**Mus musculus Ptprk Receptor-type tyrosine-protein phosphatase kappa**

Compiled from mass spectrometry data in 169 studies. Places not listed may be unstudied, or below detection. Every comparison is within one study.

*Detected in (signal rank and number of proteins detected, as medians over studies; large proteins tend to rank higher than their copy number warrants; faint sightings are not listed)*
• amniotic fluid: no. 170 of 530 (1 study)
• KP-1 cells: no. 500 of 3600 (1 study)
• dentate gyrus: no. 650 of 4700 (1 study)
• colon epithelium (Mus musculus with Citrobacter rodentium): no. 1100 of 6300 (1 study)
• KPK cells: no. 850 of 3700 (1 study)
• lung fibroblasts: no. 1200 of 7100 (1 study)
• podocytes: no. 1400 of 7400 (1 study)
• cerebrospinal fluid: no. 810 of 1800 (5 studies, 470 to 920)
• LM3 cells: no. 1700 of 5800 (1 study)
• kidney: no. 1600 of 5200 (22 studies, middle half 1400 to 1900)
• mIMCD-3 cells: no. 1700 of 5100 (2 studies, 1600 to 1700)
• hepatocytes: no. 2000 of 6600 (3 studies, 1700 to 2100)
• colon epithelial cells: no. 1900 of 5800 (4 studies, 900 to 2500)
• hepatoma cells: no. 2300 of 8600 (1 study)
• jejunum: no. 2200 of 7600 (2 studies, 1500 to 3000)
• NIH-3T3 cells: no. 2100 of 6200 (2 studies, 550 to 3700)
• reprogrammed hepatocytes: no. 1800 of 3800 (1 study)
• MPC3 cells: no. 1400 of 2500 (1 study)
• blood plasma: no. 1400 of 2400 (1 study)
• glomerulus: no. 2300 of 6200 (2 studies, 2100 to 2500)
• TtT/GF cells: no. 1300 of 2000 (1 study)
• small intestine epithelium: no. 2100 of 4900 (1 study)
• cortical neurons: no. 2400 of 6000 (5 studies, 2000 to 3100)
• distal colon: no. 2400 of 6000 (1 study)
• blood myeloid cells: no. 2400 of 6000 (1 study)
• intestinal epithelial cells: no. 2700 of 7300 (1 study)
• skin fibroblasts: no. 2400 of 5400 (1 study)
• kidney tubules: no. 2600 of 6100 (2 studies, 2400 to 2800)
• proximal colon: no. 2600 of 5900 (1 study)
• CLU177 cells: no. 2200 of 4100 (1 study)
• ileum: no. 2700 of 6100 (1 study)
• cortical neurons (Mus musculus with West Nile virus): no. 2400 of 4800 (1 study)
• cortical cultures: no. 2300 of 4200 (1 study)
• primary hepatocytes: no. 2600 of 4900 (2 studies, 2400 to 2700)
• colon: no. 3400 of 8200 (4 studies, 3200 to 4000)
• kidney medullary cells: no. 2500 of 4200 (1 study)
• anterior presomitic mesoderm: no. 3400 of 7500 (1 study)
• cortical cultures (Mus musculus with Human alphaherpesvirus 1): no. 2500 of 4100 (1 study)
• large intestine: no. 3400 of 7300 (1 study)
• intestine: no. 3500 of 7800 (2 studies, 3100 to 4000)
• pancreatic epithelial cells: no. 2900 of 5400 (1 study)
• intestinal organoids: no. 2900 of 5300 (2 studies, 2700 to 3200)
• lung adenocarcinoma cells: no. 3000 of 5500 (1 study)
• prefrontal cortex: no. 3200 of 6200 (1 study)
• AML12 cells: no. 3100 of 5800 (2 studies, 2100 to 4100)
• hippocampal neurons: no. 3700 of 8000 (1 study)
• tenocytes: no. 3200 of 6200 (1 study)
• intestinal crypts: no. 2700 of 4100 (1 study)
• embryonic stem cells: no. 3600 of 7200 (5 studies, 2800 to 5300)
• iKras PDAC cells: no. 3100 of 5100 (1 study)
• somites: no. 3800 of 7500 (1 study)
• small intestine: no. 3800 of 6900 (1 study)
• pericytes: no. 3200 of 5000 (1 study)
• liver: no. 3600 of 6200 (26 studies, middle half 3300 to 4100)
• C2C12 cells: no. 3600 of 6100 (2 studies, 3200 to 4000)
• kidney glomerulus: no. 4400 of 8800 (1 study)
• posterior presomitic mesoderm: no. 4000 of 7400 (1 study)
• pancreatic cancer cells: no. 3900 of 7100 (1 study)
• embryonic fibroblasts: no. 3900 of 6900 (10 studies, middle half 3200 to 4000)
• glomeruli: no. 4700 of 9700 (1 study)
• stomach: no. 4200 of 7700 (3 studies, 4100 to 4300)
• Hepa 1-6 cells: no. 4200 of 7800 (1 study)
• heart: no. 3700 of 6000 (2 studies, 2600 to 4900)
• lung: no. 4300 of 7900 (7 studies, 4000 to 4700)
• cerebral cortex: no. 4000 of 6600 (3 studies, 3900 to 4200)
• striatum: no. 4600 of 8800 (1 study)
• small cell lung cancer cells: no. 3800 of 5700 (1 study)
• brain: no. 4400 of 7200 (8 studies, middle half 3400 to 4700)
• retina: no. 4500 of 7300 (3 studies, 3000 to 4500)
• primary neurons: no. 5100 of 9200 (1 study)
• cortex: no. 4500 of 6700 (1 study)
• hippocampus: no. 4700 of 7200 (4 studies, 3100 to 5300)

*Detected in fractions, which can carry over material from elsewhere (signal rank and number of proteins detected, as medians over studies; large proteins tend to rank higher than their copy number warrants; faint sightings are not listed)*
• 8661 pancreatic cancer cells, culture medium: no. 71 of 2600 (1 study)
• pancreatic cancer cells, cell surface: no. 82 of 590 (1 study)
• pancreatic cancer cells, culture medium: no. 190 of 2800 (1 study)
• dermal microvascular endothelial cells, extracellular vesicles: no. 230 of 3300 (1 study)
• embryonic fibroblasts, cell surface: no. 110 of 570 (1 study)
• reprogrammed hepatocytes, culture medium: no. 200 of 1700 (1 study)
• M1 myeloid leukemia cells, cell surface: no. 180 of 800 (1 study)
• brain endothelial cells, culture medium: no. 360 of 2000 (1 study)
• 9091 pancreatic cancer cells, culture medium: no. 430 of 2700 (1 study)
• small intestinal epithelial cells, membranes: no. 1300 of 6400 (1 study)
• kidney, nuclear extract: no. 1900 of 7200 (1 study)

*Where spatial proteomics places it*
• plasma membrane: kidney, liver, E14TG2a cells

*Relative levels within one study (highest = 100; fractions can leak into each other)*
• kidney 100, liver 27, brain 24
• kidney 100, liver 44, brain 32
• kidney 100, large intestine 28, small intestine 23, liver 22, down to subcutaneous white adipose tissue 9
• fractions of 4T1 cells: small extracellular vesicles 100, motile vesicles 92, blebbisomes 53, 2800 g pellet 27, down to large extracellular vesicles 23

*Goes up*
• secreted proteins in concentrated culture supernatant of mouse 9091 pancreatic cancer cells | trametinib plus nintedanib (3 days) vs untreated | 1.7× (n=3)
• secreted proteins in concentrated culture supernatant of mouse 9091 pancreatic cancer cells | trametinib plus nintedanib (7 days) vs untreated | 2.8× (n=3)
• single pre-implantation mouse embryos | CPT1 inhibitor vs none, both under mTOR inhibitor for 5 days | 1.6× (n=4)
• conditioned serum-free medium of differentiated C2C12 myotubes | insulin (10 nM, 6 h) vs untreated | 1.9× (n=5)
• primary CD4+ T cells from mice transduced with a Foxk1 vector vs primary CD4+ T cells from mice transduced with an empty vector | FOXK1 overexpression vs empty vector, both activated with CD3/CD28 for 24 h | 2.5× (n=4)
• primary CD4+ T cells from mice transduced with a Foxk1 vector vs primary CD4+ T cells from mice transduced with an empty vector | FOXK1 overexpression vs empty vector, both activated with CD3/CD28 for 48 h | 4× (n=4)
• primary CD4+ T cells from mice transduced with an empty vector | CD3/CD28 activation for 48 h vs non-stimulated, empty vector | quantified only in Control 48 h (n=4)
• decellularized extracellular matrix of colon from mice | DSS colitis day 80 vs healthy | 1.9× (n=5)
• EpCAM+ colonic epithelial cells sorted from distal colon of C57BL/6 mice | wild-type C. rodentium-attached cells (6 dpi) vs uninfected | 1.5× (n=3)
• EpCAM+ colonic epithelial cells sorted from distal colon of C57BL/6 mice | CRM12 C. rodentium-attached cells (6 dpi) vs uninfected | 1.5× (n=3)
• mouse embryonic stem cells (E14TG2a) differentiated towards epiblast-like cells | 24 h of epiblast-like cell induction vs untreated | 2.7× (n=4)
• mouse E14 embryonic stem cells | mTOR inhibitor (48 h) vs untreated | 1.7× (n=3)
• kidney of C57BL/6J mice | 4 weeks vs 1 week of age | 2.3× (n=10)
• mouse embryonic fibroblast (MEF) cells | osmotic stress (sucrose 450 mosm/L, 24 h) vs control medium, both mock transfected | 1.8× (n=5)
• mouse embryonic fibroblast (MEF) cells | osmotic stress (sucrose 450 mosm/L, 24 h) vs control medium, both Bpgm knockdown | 1.8× (n=5)
• polysome fraction from neocortex of CD-1 mice | E17 vs E15.5 | 7.6× (n=3)
• secretome of primary mouse neurons in culture | iRhom1 knockout vs wild type | 1.7× (n=6)

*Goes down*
• mouse embryonic fibroblasts and early iPSC colonies during reprogramming with Yamanaka factors | day 3 vs day 0 of reprogramming, wild-type | 1.9× (n=3)
• mouse embryonic fibroblasts and early iPSC colonies during reprogramming with Yamanaka factors | day 3 vs day 0 of reprogramming, CYLD-deficient | 2.6× (n=3)
• mouse embryonic fibroblasts with non-phosphorylatable eIF2α (S51A, A/A) | 200 nM halofuginone (5 h) vs untreated, in eIF2α A/A cells | 1.3× (n=2)
• kidney of adult mice | unilateral ureteral obstruction vs sham operation | 4× (n=5)
• kidney of male mice | ischemia-reperfusion injury vs sham, both on control diet | 1.6× (n=3)
• liver of mice | liver-specific Lonp1 knockout vs wild type | 1.5× (n=3)
• cytoplasmic fraction of livers from 3-month-old C57BL/6 mice | hepatocyte-specific Atg7 knockout vs control | 2.4×
• quiescent primary lung fibroblasts from mice, grown to confluence in culture | 32 °C vs 37 °C, both in 350 mOsm/l medium | 1.5× (n=2)
• conditioned medium of cultured pancreatic cancer cells derived from KPCP mouse tumors | BB94 vs DMSO | 2.2× (n=3)
• back skin of adult mice | imiquimod with vehicle gel vs vehicle gel only | 1.8× (n=6)

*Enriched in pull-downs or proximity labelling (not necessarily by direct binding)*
• biotinylated proteins captured from hippocampal CA1 of mice | PSD95-TurboID in stratum radiatum vs control TurboID | quantified only in Stratum radiatum (n=4)

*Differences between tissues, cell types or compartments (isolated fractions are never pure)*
• extracellular vesicles from mouse 4T1 breast cancer cells | MoVes vs large EVs | 3.2× higher (n=3)
• Mus musculus | kidney vs brain | 4.2× higher (n=2)
• Mus musculus | kidney vs brain | 3.1× higher (n=2)
• Mus musculus nuclear extract | kidney vs liver, ZT4 | 7.3× higher (n=3)
• Mus musculus nuclear extract | kidney vs liver, ZT7 | 3× higher (n=3)
• Mus musculus nuclear extract | kidney vs liver, ZT10 | 2.9× higher (n=3)
• Mus musculus | liver vs brain | 1.4× higher (n=2)

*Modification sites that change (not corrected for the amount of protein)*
• S868 phosphorylation (P35822): mouse embryonic stem cells (E14TG2a) differentiated towards epiblast-like cells | 72 h of epiblast-like cell induction vs untreated | 3.4× higher (n=4)
• S868 phosphorylation (P35822): mouse embryonic stem cells grown in SILAC medium | etoposide (0.5 µM, 4 h) vs untreated | 1.6× higher (n=2)
• T872 phosphorylation (P35822): mouse embryonic stem cells (E14TG2a) differentiated towards epiblast-like cells | 72 h of epiblast-like cell induction vs untreated | 3.3× higher (n=4)
• T872 phosphorylation (P35822): mouse embryonic stem cells grown in SILAC medium | etoposide (0.5 µM, 4 h) vs untreated | 1.8× higher (n=2)